**Candida albicans CMP1 – Serine/threonine-protein phosphatase**

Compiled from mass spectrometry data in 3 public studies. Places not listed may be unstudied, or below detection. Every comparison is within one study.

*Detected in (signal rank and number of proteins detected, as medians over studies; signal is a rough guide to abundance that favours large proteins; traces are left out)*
- cultured cells | #1200 of 3800 (2 studies, 1000 to 1500)
- bone marrow-derived macrophages (Mus musculus with Candida albicans) | #3800 of 9300 (1 study)

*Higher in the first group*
- Candida albicans SC5314 cells | Lee medium vs YNB minimal medium | 1.9-fold (n=4)